GPS1 – COP9 signalosome complex subunit 1 in Homo sapiens (entries 1 to 228 of 913)

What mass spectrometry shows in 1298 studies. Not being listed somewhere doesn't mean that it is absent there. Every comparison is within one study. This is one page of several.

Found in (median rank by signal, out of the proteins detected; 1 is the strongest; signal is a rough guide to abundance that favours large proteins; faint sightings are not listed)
• anterior lens capsule  no. 99 of 5500 (1 study)
• 2-cell embryo  no. 440 of 6100 (1 study)
• telencephalic organoids  no. 480 of 5900 (1 study)
• C-33 A cells  no. 250 of 1400 (1 study)
• CHME3 cells  no. 430 of 3800 (1 study)
• germinal vesicle oocytes  no. 550 of 6000 (1 study)
• double-positive cells  no. 540 of 5800 (1 study)
• oocytes  no. 310 of 1900 (1 study)
• MAST109 cells  no. 690 of 8700 (1 study)
• neurons  no. 570 of 5800 (1 study)
• medulloblastoma tumor  no. 690 of 8300 (1 study)
• Mast97 cells  no. 730 of 8700 (1 study)
• SK-N-BE(2)-C cells  no. 560 of 4700 (1 study)
• A549 cells (Homo sapiens with Influenza B virus)  no. 610 of 5300 (1 study)
• blood  no. 400 of 2200 (2 studies, 240 to 550)
• KCNR cells  no. 800 of 8700 (1 study)
• trophectoderm-like cells  no. 800 of 8600 (1 study)
• CA1 region of hippocampus  no. 640 of 5300 (1 study)
• lymphoma cell lines  no. 840 of 9100 (1 study)
• placenta barrier model  no. 780 of 7000 (1 study)
• osteosarcoma cells  no. 780 of 7100 (1 study)
• entorhinal cortex  no. 670 of 4800 (1 study)
• red blood cells  no. 280 of 800 (4 studies, 260 to 320)
• LX-2 cells  no. 890 of 7300 (2 studies, 730 to 1000)
• HEK293A cells  no. 690 of 4400 (1 study)
• osteoblasts  no. 880 of 7100 (1 study)
• dentate gyrus  no. 730 of 4900 (1 study)
• QBI-293 cells  no. 880 of 7000 (1 study)
• lens  no. 320 of 880 (2 studies, 230 to 400)
• A673 cells  no. 820 of 5900 (2 studies, 780 to 870)
• perirhinal cortex  no. 750 of 4900 (1 study)
• pheochromocytoma cells  no. 650 of 3600 (1 study)
• T-REx-293 cells  no. 920 of 7100 (2 studies, 790 to 1000)
• hTERT RPE-1 cells  no. 930 of 7100 (3 studies, 900 to 1700)
• endothelial cells  no. 740 of 4300 (1 study)
• medulloblastoma  no. 990 of 7700 (2 studies, 670 to 1300)
• giant cell tumor of bone cells  no. 950 of 7000 (1 study)
• neural stem cells  no. 1000 of 8400 (2 studies, 990 to 1100)
• A375R cells  no. 860 of 5600 (1 study)
• induced neurons  no. 890 of 5900 (5 studies, 670 to 3500)
• cultured cancer cells  no. 1100 of 8300 (1 study)
• MFM223 and MDA-MB-231 cells  no. 980 of 6900 (1 study)
• pancreatic cancer cells  no. 940 of 6300 (3 studies, 680 to 2100)
• DAOY cells  no. 920 of 5900 (2 studies, 820 to 1000)
• 1BR3-hTERT cells  no. 1000 of 7400 (1 study)
• PSN1 cells  no. 1100 of 8900 (1 study)
• temporal cortex  no. 840 of 4800 (2 studies, 790 to 900)
• bladder cancer cell lines  no. 850 of 4900 (1 study)
• 143B cells  no. 830 of 4500 (1 study)
• pancreatic neuroendocrine neoplasm  no. 1000 of 7000 (1 study)
• bone marrow mesenchymal stromal cells  no. 860 of 4800 (2 studies, 54 to 1700)
• GSC456 glioblastoma stem cells  no. 1000 of 7000 (1 study)
• HLE-B3 cells  no. 860 of 4600 (1 study)
• SK-MEL-147 cells  no. 1100 of 8000 (1 study)
• iPSC-derived endothelial cells  no. 1000 of 6700 (1 study)
• MEG-01 cells  no. 1100 of 7300 (2 studies, 820 to 1400)
• iPSC-derived midbrain dopaminergic neurons  no. 1100 of 6800 (2 studies, 950 to 1200)
• bone marrow mesenchymal stem cells  no. 960 of 5500 (2 studies, 840 to 1100)
• glioblastoma cells  no. 1000 of 6400 (5 studies, 220 to 1500)
• MDA-MB-415 cells  no. 820 of 4000 (1 study)
• cultured adipocytes  no. 1000 of 6000 (1 study)
• Flp-In 293 cells  no. 1100 of 7700 (1 study)
• 1321N1 cells  no. 1400 of 11000 (1 study)
• B-ALL cells  no. 560 of 1800 (1 study)
• HPNE cells  no. 920 of 4900 (1 study)
• liver sinusoidal endothelial cells  no. 1100 of 6800 (1 study)
• U1 cells (Homo sapiens with Human immunodeficiency virus 1)  no. 1100 of 6400 (1 study)
• Ewing sarcoma cells  no. 1100 of 7300 (1 study)
• SW620 cells  no. 1100 of 6700 (4 studies, 660 to 1400)
• A549-ACE2 cells  no. 1000 of 5700 (3 studies, 980 to 2000)
• H1299 cells  no. 1100 of 7300 (3 studies, 890 to 1900)
• cholangiocytes  no. 1200 of 7500 (1 study)
• OECM-1 cells  no. 1100 of 6700 (1 study)
• HFFF2 cells  no. 1100 of 6700 (1 study)
• LS1034 cells  no. 1200 of 7900 (1 study)
• neural progenitor cells  no. 1100 of 6500 (4 studies, 650 to 1900)
• SK-MEL-2 cells  no. 1100 of 6600 (1 study)
• SK-N-BE(2) cells  no. 1100 of 6600 (2 studies, 750 to 1500)
• HFFF2 cells (Homo sapiens with Human betaherpesvirus 5)  no. 1100 of 6800 (1 study)
• brain microvascular endothelial cells  no. 960 of 4900 (5 studies, 770 to 1100)
• A549-ACE2 cells (Homo sapiens with Severe acute respiratory syndrome coronavirus 2)  no. 1000 of 5700 (3 studies, 980 to 2100)
• Merkel cell carcinoma xenograft tumor (Homo sapiens with Mus musculus)  no. 1400 of 11000 (1 study)
• HEK293 cells  no. 1000 of 5500 (49 studies, middle half 860 to 1300)
• SW480 cells  no. 1100 of 6700 (8 studies, middle half 820 to 1900)
• PNT1A cells  no. 1000 of 5300 (1 study)
• SW1463 cells  no. 1300 of 8600 (1 study)
• BEAS-2B cells  no. 1000 of 5200 (2 studies, 970 to 1100)
• BT-20 cells  no. 1100 of 6000 (2 studies, 860 to 1300)
• LUHMES cells  no. 970 of 4700 (2 studies, 930 to 1000)
• kidney tubular epithelial cells  no. 1400 of 9200 (1 study)
• cortical organoids  no. 990 of 4900 (4 studies, 620 to 1200)
• LPS141 cells  no. 1200 of 6600 (1 study)
• prostate cancer organoids  no. 1200 of 7100 (1 study)
• LNCaP cells  no. 1000 of 5000 (8 studies, middle half 830 to 1100)
• glioma stem cells  no. 1200 of 7000 (3 studies, 1100 to 1300)
• tumor pericytes  no. 1100 of 5600 (1 study)
• cerebral cortex  no. 1100 of 5500 (5 studies, 890 to 1600)
• skin tumor  no. 1200 of 6500 (1 study)
• iPSC-derived neural cells  no. 1300 of 8300 (1 study)
• cervical squamous cell carcinoma cells  no. 1200 of 6300 (1 study)
• HEK293 Flp-In cells  no. 1300 of 8400 (1 study)
• SaOS-2 cells  no. 1100 of 5400 (2 studies, 740 to 1400)
• WM239A cells  no. 1200 of 7200 (1 study)
• SUM159PT cells  no. 1100 of 5600 (5 studies, 650 to 1300)
• VCaP cells  no. 1200 of 6300 (2 studies, 910 to 1400)
• lentoid bodies  no. 1400 of 8700 (1 study)
• iPSC-derived dopaminergic neurons  no. 1400 of 8800 (1 study)
• SNU-C5 cells (Homo sapiens with Escherichia coli)  no. 1400 of 9100 (1 study)
• urothelial tumoroids  no. 920 of 3800 (1 study)
• U2OS cells  no. 1100 of 5200 (18 studies, middle half 800 to 1300)
• KBM-7 cells  no. 1300 of 7500 (1 study)
• prostate tumor orthograft (Homo sapiens with Mus musculus)  no. 810 of 3000 (1 study)
• pancreatic stellate cells  no. 970 of 4200 (1 study)
• cardiac organoids  no. 1100 of 5200 (2 studies, 990 to 1200)
• hippocampal graft (Homo sapiens with Mus musculus)  no. 1300 of 7600 (1 study)
• colon cancer cells  no. 1200 of 6100 (1 study)
• NB1 cells  no. 1400 of 8300 (2 studies, 1100 to 1700)
• A2780 cells  no. 1200 of 6100 (4 studies, 890 to 1500)
• GAMG cells  no. 1300 of 7000 (2 studies, 1200 to 1300)
• A375 cells  no. 1200 of 5800 (15 studies, middle half 980 to 1400)
• NCI-H23 cells  no. 1100 of 5400 (2 studies, 680 to 1600)
• organotypic epidermis  no. 1200 of 6700 (1 study)
• MRC-5 cells  no. 1000 of 4700 (2 studies, 720 to 1400)
• SNU-C5 cells  no. 1400 of 8000 (1 study)
• induced pluripotent stem cells  no. 1300 of 7000 (20 studies, middle half 980 to 1400)
• TEX cells  no. 1300 of 6800 (1 study)
• adipocytes  no. 940 of 3700 (2 studies, 860 to 1000)
• HAP1 cells  no. 1300 of 7000 (12 studies, middle half 1100 to 1500)
• MO3.13 cells  no. 680 of 2000 (3 studies, 100 to 910)
• LNCaP AI cells  no. 1300 of 6700 (1 study)
• reticulocytes  no. 530 of 1200 (1 study)
• gingival fibroblasts (Homo sapiens with Human alphaherpesvirus 1)  no. 1100 of 5200 (1 study)
• SH-SY5Y cells  no. 1300 of 7300 (14 studies, middle half 1100 to 1500)
• brain  no. 1100 of 4700 (5 studies, 580 to 1600)
• fibroblasts  no. 1300 of 6800 (5 studies, 780 to 2000)
• differentiated neural progenitor cells  no. 1200 of 5900 (1 study)
• KM12C cells  no. 1300 of 6800 (1 study)
• myotubes  no. 920 of 3500 (2 studies, 900 to 950)
• HEK293T cells  no. 1100 of 5300 (46 studies, middle half 860 to 1500)
• internal thoracic artery endothelial cells  no. 860 of 3000 (1 study)
• medulla oblongata  no. 850 of 2900 (1 study)
• iPSC-derived cardiomyocytes  no. 1200 of 6000 (7 studies, 1100 to 2800)
• N/TERT keratinocytes  no. 1100 of 4700 (1 study)
• OV81.2 cells  no. 1300 of 7200 (1 study)
• iPSC-derived cardiomyocyte differentiation culture  no. 1000 of 4400 (1 study)
• iPSC-derived neuronal cells  no. 1400 of 7600 (1 study)
• dorsolateral prefrontal cortex  no. 840 of 2800 (1 study)
• HUVEC  no. 1300 of 6300 (6 studies, 1000 to 1600)
• IMR-90 cells  no. 1400 of 7500 (1 study)
• U251 cells  no. 1200 of 5400 (3 studies, 1100 to 1700)
• BLM cells  no. 1400 of 7700 (1 study)
• JeKo-1 cells  no. 1200 of 5500 (1 study)
• EBC-1 cells  no. 1300 of 7100 (1 study)
• Flp-In T-REx 293 cells  no. 1500 of 8300 (1 study)
• ventricular zone  no. 810 of 2600 (1 study)
• Purkinje cells  no. 930 of 3400 (1 study)
• PC-3 cells  no. 1200 of 5800 (10 studies, middle half 1100 to 1400)
• bone marrow stromal stem cells  no. 980 of 3700 (1 study)
• cortical plate  no. 820 of 2600 (1 study)
• enteroids  no. 1300 of 6300 (1 study)
• A431 cells  no. 1400 of 7900 (3 studies, 1300 to 1500)
• MDA-MB-231-LM2 cells  no. 1200 of 5600 (1 study)
• limbal epithelial stem cells  no. 1000 of 4100 (1 study)
• NIH:OVCAR-3 cells  no. 1100 of 4900 (1 study)
• cancer-associated fibroblasts  no. 1300 of 6700 (2 studies, 1100 to 1600)
• MCF7 and T47D cells  no. 1400 of 7400 (1 study)
• urothelial tumor cells  no. 1000 of 3700 (1 study)
• Ishikawa cells  no. 1200 of 5400 (2 studies, 950 to 1400)
• iPSC-derived cortical neurons  no. 1200 of 5500 (2 studies, 1100 to 1300)
• CD4+ CAR-T cells  no. 1200 of 5100 (1 study)
• CD4+ T cells  no. 1400 of 7700 (3 studies, 1200 to 3300)
• cerebral organoids  no. 1200 of 5400 (9 studies, middle half 750 to 1300)
• pluripotent stem cells  no. 1200 of 5600 (1 study)
• 22Rv1 cells  no. 1200 of 5100 (8 studies, middle half 1100 to 1300)
• hCMEC/D3 cells  no. 1200 of 5500 (2 studies, 980 to 1500)
• Panc-1 cells  no. 1200 of 5600 (8 studies, middle half 1100 to 1400)
• UM-UC-3 cells  no. 1100 of 4100 (2 studies, 990 to 1100)
• blastocyst  no. 1300 of 5800 (1 study)
• 293T cells (Homo sapiens with Severe acute respiratory syndrome coronavirus 2)  no. 1400 of 7600 (1 study)
• BJ-5ta cells  no. 1300 of 6400 (1 study)
• TT cells  no. 1500 of 8100 (1 study)
• ES-2 cells  no. 1200 of 4800 (1 study)
• A549 cells (Homo sapiens with Human adenovirus C serotype 5)  no. 1300 of 5600 (1 study)
• MOLT-4 cells  no. 1200 of 5600 (2 studies, 770 to 1700)
• amygdala  no. 690 of 1700 (1 study)
• substantia nigra  no. 950 of 3200 (4 studies, 630 to 1400)
• H4 neuroglioma cells  no. 990 of 3500 (1 study)
• iPSC-derived cardioids  no. 1100 of 4600 (1 study)
• WaGa cells (Homo sapiens with Merkel cell polyomavirus)  no. 1100 of 4200 (1 study)
• T24 cells  no. 1100 of 4400 (4 studies, 260 to 2000)
• pancreas  no. 1100 of 4500 (5 studies, 740 to 1800)
• epidermis  no. 840 of 2400 (2 studies, 800 to 880)
• CD34+ hematopoietic stem/progenitor cells  no. 1400 of 7000 (1 study)
• 293T cells  no. 1200 of 5400 (2 studies, 1000 to 1400)
• H441 cells  no. 1500 of 7600 (3 studies, 1200 to 1700)
• THP-1 cells (Homo sapiens with Semliki Forest virus)  no. 1200 of 4900 (1 study)
• iPSC-derived neurons  no. 1400 of 6800 (6 studies, 900 to 2500)
• BE(2)-C cells  no. 1300 of 5400 (2 studies, 880 to 1600)
• left atrial appendage  no. 800 of 2200 (1 study)
• MIA PaCa-2 cells  no. 1200 of 5200 (11 studies, middle half 980 to 1600)
• pericytes  no. 1400 of 6500 (1 study)
• dental pulp stem cells  no. 1100 of 4400 (1 study)
• MRC-5 cells (Homo sapiens with Simian adenovirus Y25 with Severe acute respiratory syndrome coronavirus 2)  no. 1300 of 5900 (1 study)
• 92-1 cells  no. 940 of 2900 (1 study)
• Ramos cells  no. 1200 of 4500 (5 studies, 1100 to 1400)
• A549-hACE2 cells (Homo sapiens with Severe acute respiratory syndrome coronavirus 2)  no. 1400 of 6700 (1 study)
• H9 embryonic stem cells  no. 1200 of 4600 (1 study)
• iPSC-derived astrocytes (Homo sapiens with JC polyomavirus)  no. 1500 of 7600 (1 study)
• diffuse intrinsic pontine glioma cells  no. 890 of 2600 (1 study)
• CaOV3 cells  no. 1200 of 5000 (1 study)
• intervertebral disc  no. 650 of 1400 (1 study)
• SNU-423 cells  no. 1400 of 6600 (1 study)
• left atrium  no. 1300 of 5300 (1 study)
• SCC13 cells  no. 1200 of 4400 (1 study)
• SK-N-SH cells (Homo sapiens with Severe acute respiratory syndrome coronavirus 2)  no. 1200 of 4600 (1 study)
• embryoid bodies  no. 1500 of 7200 (1 study)
• U-87 MG cells  no. 1300 of 5200 (4 studies, 1100 to 1400)
• low-grade serous ovarian cancer cells  no. 1000 of 3400 (1 study)
• JHOC-5 cells  no. 1500 of 6900 (2 studies, 1400 to 1500)
• pelvis  no. 1300 of 5400 (1 study)
• adrenal gland  no. 1400 of 6300 (3 studies, 1300 to 1600)
• A549-hACE2 cells  no. 1400 of 6700 (1 study)
• glioblastoma stem cells  no. 1000 of 3400 (1 study)
• urothelial cells  no. 1500 of 7500 (1 study)
• umbilical vein endothelial cells  no. 1300 of 5400 (5 studies, 710 to 2400)
• UPMD2 cells  no. 1000 of 3200 (1 study)
• SGBS preadipocytes  no. 910 of 2600 (1 study)
• MEL202 R625G-DEG cells  no. 1600 of 7900 (1 study)